**Adenosine 3',5'-diphosphate**

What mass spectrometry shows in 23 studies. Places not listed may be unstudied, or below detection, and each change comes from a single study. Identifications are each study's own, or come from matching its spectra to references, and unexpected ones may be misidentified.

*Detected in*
* liver (Mus musculus) | 3 studies
* heart (Mus musculus) | 2 studies
* gastrocnemius muscle (Mus musculus) | 2 studies
* right ventricle (Rattus norvegicus) | 2 studies
* L1 larva (Caenorhabditis elegans) | 1 study
* cord blood plasma (Homo sapiens) | 1 study
* liver (Homo sapiens) | 1 study
* BT-474 cells (Homo sapiens) | 1 study
* PC-3 cells (Homo sapiens) | 1 study
* lung (Mus musculus) | 1 study
* cecal contents (Mus musculus with Anaerostipes sp.) | 1 study
* cecal contents (Mus musculus with Citrobacter portucalensis) | 1 study
* brown adipose tissue (Mus musculus) | 1 study
* colon mucosa (Mus musculus) | 1 study
* 3T3-L1 cells (Mus musculus) | 1 study
* rumen fluid (Ovis aries) | 1 study
* lung (Rattus norvegicus) | 1 study
* INS-1 832/13 cells (Rattus norvegicus) | 1 study

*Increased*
* Idh3b siRNA vs control siRNA, day 7 of differentiation, in mouse 3T3-L1 cells: 1.7-fold (n=3)
* anoxia (0.1% O2) vs hypoxia (2% O2), in human HCT-116 colorectal cancer cells, aqueous-phase metabolite extract: 2.3-fold (n=10)
* SC144 vs vehicle, both in monocrotaline rats, in right ventricular free wall of adult male rats: 1.9-fold (n=10)

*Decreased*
* hypoxia (2% O2) vs normoxia (21% O2), in human HCT-116 colorectal cancer cells, aqueous-phase metabolite extract: 2.2-fold (n=10)
* CHCHD10 S59L/+ knock-in vs wild type, in heart of symptomatic mice: 3.2-fold (n=12)
* monocrotaline with vehicle vs control, in right ventricular free wall of adult male rats: 1.7-fold (n=10)